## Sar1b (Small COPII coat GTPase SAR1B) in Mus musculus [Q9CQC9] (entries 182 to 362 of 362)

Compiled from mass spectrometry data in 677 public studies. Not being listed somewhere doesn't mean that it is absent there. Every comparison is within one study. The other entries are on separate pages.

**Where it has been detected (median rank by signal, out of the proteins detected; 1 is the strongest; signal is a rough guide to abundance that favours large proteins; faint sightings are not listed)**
• activated splenocytes	rank 1800 of 5000 (1 study)
• marginal zone B cells	rank 1800 of 4900 (1 study)
• splenic marginal zone B cells	rank 1800 of 4900 (1 study)
• retinal progenitor cells	rank 1800 of 4700 (1 study)
• hippocampal CA pyramidal cell layer	rank 1600 of 3800 (1 study)
• lung tumor	rank 1900 of 5000 (2 studies, 1000 to 2700)
• Y1 cells	rank 1500 of 3400 (1 study)
• reticulocytes	rank 1200 of 1900 (1 study)
• glomerulus	rank 1500 of 3300 (2 studies, 1000 to 2000)
• hypothalamus	rank 1900 of 5000 (8 studies, middle half 1200 to 2100)
• head	rank 2000 of 5800 (1 study)
• cortical neurons	rank 1900 of 5200 (8 studies, middle half 1700 to 2100)
• cerebral cortex	rank 2000 of 5400 (12 studies, middle half 1300 to 2400)
• cardiac outflow tract	rank 2100 of 6200 (1 study)
• LM3 cells	rank 2100 of 5800 (1 study)
• reprogrammed hepatocytes	rank 1700 of 3800 (1 study)
• cortical GFP-negative cells	rank 1700 of 3900 (2 studies, 1600 to 1800)
• synovial fluid	rank 1200 of 2000 (1 study)
• flexor digitorum brevis muscle	rank 1100 of 1700 (1 study)
• T cells	rank 2200 of 6100 (3 studies, 1800 to 2500)
• MPC3 cells	rank 1400 of 2500 (1 study)
• Purkinje cells	rank 1400 of 2600 (1 study)
• KP-1 cells	rank 1700 of 3600 (1 study)
• neural stem cells	rank 1800 of 4000 (3 studies, 810 to 2400)
• lung adenocarcinoma cells	rank 2100 of 5500 (1 study)
• spinal cord neural stem cells	rank 2100 of 5400 (1 study)
• C2C12 cells	rank 2200 of 6100 (2 studies, 1600 to 2800)
• proximal colon	rank 2200 of 5900 (1 study)
• embryo	rank 2100 of 5400 (2 studies, 1700 to 2500)
• oocytes and preimplantation embryos	rank 1500 of 2600 (1 study)
• distal colon	rank 2300 of 6000 (1 study)
• Hoxb8-derived neutrophils	rank 1800 of 3900 (1 study)
• mammary xenograft tumor (Homo sapiens with Mus musculus)	rank 2700 of 8100 (1 study)
• bone marrow pro/pre-B cells	rank 1900 of 4200 (1 study)
• dentate gyrus granule cell layer	rank 1800 of 3700 (1 study)
• peritoneal macrophages	rank 2500 of 6800 (1 study)
• glomeruli	rank 3000 of 9700 (1 study)
• activated T cells	rank 1500 of 2300 (1 study)
• cardiac endothelial cells	rank 1400 of 2100 (1 study)
• Hoxb8 progenitor cells	rank 2100 of 4800 (1 study)
• BMA3.1A7 cells	rank 2300 of 5500 (1 study)
• cortical astrocytes	rank 2500 of 6500 (1 study)
• mammary tumor cells	rank 1600 of 2800 (2 studies, 1400 to 1900)
• Th17 cells	rank 1700 of 3100 (1 study)
• B16-F10 cells	rank 2700 of 7400 (1 study)
• splenic red pulp macrophages	rank 2600 of 6400 (1 study)
• spinal cord	rank 1900 of 3500 (3 studies, 460 to 3300)
• colon epithelial cells	rank 2200 of 4700 (5 studies, 930 to 3400)
• blood myeloid cells	rank 2500 of 6000 (1 study)
• lymph node fibroblastic reticular cells	rank 1700 of 2800 (1 study)
• podocytes	rank 2000 of 3500 (1 study)
• B16 cells	rank 2500 of 5600 (1 study)
• cardiomyocytes	rank 2500 of 5800 (2 studies, 1800 to 3200)
• kidney glomerulus	rank 3100 of 8800 (1 study)
• back skin	rank 2000 of 3600 (1 study)
• blastocyst	rank 2400 of 5100 (2 studies, 1600 to 3200)
• late 2-cell embryo	rank 2500 of 5200 (2 studies, 2000 to 2900)
• muscle satellite cells	rank 1800 of 2700 (1 study)
• dentate gyrus	rank 2400 of 4700 (1 study)
• ventral tegmental area	rank 2000 of 3200 (1 study)
• MII oocytes	rank 2600 of 5200 (2 studies, 2500 to 2700)
• nucleus accumbens	rank 2600 of 5400 (1 study)
• activated CD4+ T cells	rank 2400 of 4400 (1 study)
• naive CD8+ T cells	rank 2500 of 4700 (2 studies, 1900 to 3100)
• forepaw	rank 2200 of 3500 (1 study)
• fibroblasts	rank 3000 of 6400 (2 studies, 2400 to 3600)
• nucleus pulposus	rank 2500 of 4300 (1 study)
• lymph node T cells	rank 3200 of 7000 (1 study)
• late 1-cell embryo	rank 2800 of 5200 (2 studies, 2000 to 3600)
• kidney medullary cells	rank 2500 of 4200 (1 study)
• mesangial cells	rank 2300 of 3500 (1 study)
• glomerular endothelial cells	rank 2600 of 4000 (1 study)
• forebrain	rank 3500 of 7600 (1 study)
• prefrontal cortex	rank 3100 of 5600 (4 studies, 1500 to 3300)
• liver endothelial cells	rank 2700 of 4100 (1 study)
• LLC cells	rank 3100 of 5500 (1 study)
• mIMCD3 cells	rank 3100 of 5400 (1 study)
• forebrain excitatory neurons	rank 2900 of 4700 (1 study)
• circle of Willis	rank 2700 of 4000 (1 study)
• tenocytes	rank 3600 of 6200 (1 study)
• neocortex	rank 3300 of 5100 (1 study)
• E0771 cells	rank 3700 of 6000 (1 study)
• B cells	rank 4000 of 6800 (2 studies, 2900 to 5000)
• CGR8 cells	rank 3700 of 6000 (1 study)
• liver sinusoidal endothelial cells	rank 3900 of 6500 (1 study)
• colon epithelium (Mus musculus with Citrobacter rodentium)	rank 3900 of 6300 (1 study)
• anterior presomitic mesoderm	rank 4400 of 7500 (1 study)
• MH22a cells	rank 4000 of 6300 (1 study)
• somites	rank 4400 of 7500 (1 study)
• thalamus	rank 4900 of 8800 (1 study)
• posterior presomitic mesoderm	rank 4800 of 7400 (1 study)

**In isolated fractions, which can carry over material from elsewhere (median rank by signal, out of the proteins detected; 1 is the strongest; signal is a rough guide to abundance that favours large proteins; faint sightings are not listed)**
• liver, nuclear extract	rank 240 of 6500 (1 study)
• skeletal muscle, soluble fraction	rank 200 of 3100 (1 study)
• blood serum, chylomicrons	rank 82 of 320 (1 study)
• blood serum, LDL	rank 99 of 400 (1 study)
• brain endothelial cells, extracellular vesicles	rank 390 of 4900 (1 study)
• kidney, nuclear extract	rank 490 of 7200 (1 study)
• liver, membranes	rank 370 of 3500 (1 study)
• liver, cytoplasm	rank 540 of 6600 (1 study)
• skeletal muscle, myofibrillar fraction	rank 240 of 1100 (1 study)
• brain microvessels, microvascular fragments	rank 770 of 9100 (1 study)
• intestinal organoids, mitochondria	rank 420 of 2700 (1 study)
• Neuro-2a cells, soluble fraction	rank 290 of 1300 (1 study)
• bone marrow, membranes	rank 800 of 8500 (1 study)
• hippocampus, cytosol	rank 770 of 7800 (1 study)
• heart left ventricle, soluble fraction	rank 650 of 5500 (1 study)
• lung, nuclear extract	rank 860 of 7400 (1 study)
• cerebral cortex, cytosol	rank 950 of 8200 (1 study)
• liver, mitochondria	rank 570 of 2700 (1 study)
• gastrocnemius muscle, soluble fraction	rank 720 of 4300 (1 study)
• heart, mitochondria	rank 750 of 3000 (1 study)
• heart, membranes	rank 1000 of 4900 (1 study)
• striatum, synaptosomes	rank 1300 of 7800 (1 study)
• cerebral cortex, synaptosomes	rank 1300 of 8100 (1 study)
• primary myoblasts, cytoplasm	rank 930 of 3800 (1 study)
• liver, post-nuclear supernatant	rank 930 of 3800 (1 study)
• hippocampus, synaptosomes	rank 1400 of 8100 (1 study)
• hepatic stellate cells, membranes	rank 960 of 3900 (1 study)
• T-cell blasts, exosomes	rank 930 of 3500 (1 study)
• cortical neuron soma, soma	rank 1400 of 5800 (1 study)
• bone marrow, cytoplasm	rank 1600 of 8000 (1 study)
• small intestinal epithelial cells, membranes	rank 1500 of 6400 (1 study)
• cortical neuron neurites, neurites	rank 1300 of 4500 (1 study)
• small intestinal epithelial cells, cytosol	rank 1400 of 4900 (1 study)

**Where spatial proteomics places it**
• cytoplasm	liver

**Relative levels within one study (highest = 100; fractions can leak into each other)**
• liver 100, kidney 34, brain 20
• liver 100, kidney 44, brain 30
• skeletal muscle 100, liver 78, small intestine 65, gonadal adipose tissue 59, down to lung 13
• fractions of neural stem cells: whole 100, nucleus 51, cytosol 29
• fractions of 4T1 cells: large extracellular vesicles 100, blebbisomes 100, 2800 g pellet 51, small extracellular vesicles 41, down to motile vesicles 8

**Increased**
• C. rodentium-attached vs non-attached cells, wild-type infection at 6 dpi, in EpCAM+ colonic epithelial cells sorted from distal colon of C57BL/6 mice: 1.9-fold (n=3)
• C. rodentium-attached vs non-attached cells, CRM12 infection at 6 dpi, in EpCAM+ colonic epithelial cells sorted from distal colon of C57BL/6 mice: 1.5-fold (n=3)
• Yamanaka factor induction (i4F-NES) vs control, in cortex of E15.5 mouse embryos: 1.8-fold (n=4)
• 18 months vs 10 weeks of age, in frontal cortex of wild-type mice: 14-fold (n=4)
• Pam3CSK4 (100 ng/mL, 6 h) vs untreated, in immortalized bone-marrow-derived macrophages from mice: 1.7-fold (n=3)
• extracellular Kdo2-lipid A (1 ng/mL, 24 h) vs untreated, in immortalized bone-marrow-derived macrophages from mice: 1.5-fold (n=3)
• Pam3CSK4 priming then transfected Kdo2-lipid A vs untreated, in immortalized bone-marrow-derived macrophages from mice: 1.8-fold (n=3)
• Pam3CSK4 priming then transfected lipid IVa vs untreated, in immortalized bone-marrow-derived macrophages from mice: 1.6-fold (n=3)
• differentiated enterocyte-like state (Wnt inhibition with IWP-2) vs crypt-like state (Wnt stimulation with CHIR99021), in mini-gut organoids grown from mouse Lgr5+ intestinal stem cells in Matrigel: 2.6-fold (n=3)
• differentiated (Wnt inhibition, IWP-2) vs crypt-like (Wnt stimulation, CHIR99021), in mini-gut organoids grown in Matrigel from mouse Lgr5+ intestinal stem cells: 2.6-fold (n=3)
• 4 weeks vs 1 week of age, in kidney of C57BL/6J mice: 1.7-fold (n=10)
• lanifibranor (30 mg/kg, 21 days) vs vehicle, in liver of female Lal-/- (lysosomal acid lipase-deficient) mice: 3.2-fold (n=4)
• hepatocyte-specific Atg7 knockout vs control, in cytoplasmic fraction of livers from 3-month-old C57BL/6 mice: 1.9-fold
• hepatocyte Atg7 knockout with p62 S351A vs control, in cytoplasmic fraction of livers from 3-month-old C57BL/6 mice: 1.9-fold
• hepatocyte Atg7 knockout with p62 T352A vs control, in cytoplasmic fraction of livers from 3-month-old C57BL/6 mice: 1.8-fold
• beta-cell Atg7 knockout vs littermate control, in islets of Langerhans from young adult mice: 1.9-fold (n=3)
• Maea conditional knockout (Vav1-Cre) vs wild type, in sorted blood reticulocytes of mice: 1.4-fold (n=2)
• cold (5 °C) vs thermoneutral (30 °C), 3 weeks, in subcutaneous white adipose tissue of male C57BL/6J mice: 1.6-fold (n=5)

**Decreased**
• voluntary wheel running vs sedentary, female mice at ZT4, in biceps femoris muscle of young mice: 1.6-fold (n=3)
• CRM12 C. rodentium-attached cells (6 dpi) vs uninfected, in EpCAM+ colonic epithelial cells sorted from distal colon of C57BL/6 mice: 1.3-fold (n=3)
• 2iL to serum/LIF for 1 day vs 2iL, in mouse E14Tg2a embryonic stem cells: 1.6-fold (n=3)
• COX10 knockout vs wild type, in gastrocnemius muscle of adult male mice: 1.7-fold (n=3)
• Lrrc58 siRNA B vs scramble siRNA, in primary hepatocytes isolated from mouse liver, cultured: 1.3-fold (n=5)
• late 1-cell embryo vs MII oocyte, in mouse oocytes and preimplantation embryos: 1.6-fold (n=3)
• DEN-induced tumor vs saline-treated liver, in mitochondria isolated from liver of adult C3H/HeJ mice: 3.1-fold (n=8)
• liver-specific Lonp1 knockout vs wild type, in liver of mice: 1.9-fold (n=3)
• valinomycin vs vehicle, in mouse NIH-3T3 fibroblasts: quantified only in DMSO control (n=3)
• cycloheximide vs control, in mouse NIH/3T3 fibroblasts: 2.1-fold (n=4)

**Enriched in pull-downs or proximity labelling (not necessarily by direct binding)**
• FZD4-BioID pull-down vs GFP-BioID pull-down, in streptavidin pull-downs of V5-FZD4-BioID from mouse bEnd.3 brain endothelial cells vs streptavidin pull-downs of GFP-BioID from mouse bEnd.3 brain endothelial cells: 4.5-fold (n=2)
• ATG7(2) pull-down vs empty vector pull-down, in anti-FLAG pull-downs from Atg7 knockout mouse embryonic fibroblasts: 2.7-fold (n=3)

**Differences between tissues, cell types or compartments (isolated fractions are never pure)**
• MoVes vs small EVs, in extracellular vesicles from mouse 4T1 breast cancer cells: 4.3-fold lower (n=3)
• MoVes vs large EVs, in extracellular vesicles from mouse 4T1 breast cancer cells: 13-fold lower (n=3)
• brain capillary fraction vs whole brain lysate, in Mus musculus: 3.3-fold lower (n=4)
• GFP-positive interneurons vs GFP-negative cells, both from sham mice, in Mus musculus: 1.8-fold higher (n=6)
• dorsal spinal cord vs dorsal root ganglia, in Mus musculus: 1.5-fold higher (n=6)
• GFP-positive vs reporter-negative cells, in FACS-sorted cells from mouse embryonic stem cell-derived gastruloids: 1.5-fold higher (n=3)
• kidney vs brain, in Mus musculus: 1.7-fold higher (n=2)
• kidney vs brain, in Mus musculus: 1.4-fold higher (n=2)
• kidney vs liver, ZT4, in Mus musculus nuclear extract: 2.1-fold lower (n=3)
• kidney vs liver, ZT7, in Mus musculus nuclear extract: 2.5-fold lower (n=3)
• kidney vs liver, ZT10, in Mus musculus nuclear extract: 3.6-fold lower (n=3)
• liver vs brain, in Mus musculus: 5-fold higher (n=2)
• liver vs brain, in Mus musculus: 3.3-fold higher (n=2)
• lung vs liver, in Mus musculus membranes: 28-fold lower (n=3)
• lung vs liver, ZT7, in Mus musculus nuclear extract: 5-fold lower (n=3)
• lung vs liver, ZT10, in Mus musculus nuclear extract: 8.7-fold lower (n=3)
• nucleus vs whole cell input, in mouse neural stem cells: 1.9-fold lower (n=4)
• nucleus vs cytosol, in mouse neural stem cells: 1.6-fold higher (n=4)
• pDC vs cDC2, in Mus musculus: 2-fold higher (n=4)
• TIS vs parental cell lysate, in Mus musculus T-cell blasts: 2.4-fold lower (n=3)
• exosomes vs parental cell lysate, in Mus musculus T-cell blasts: 1.8-fold higher (n=3)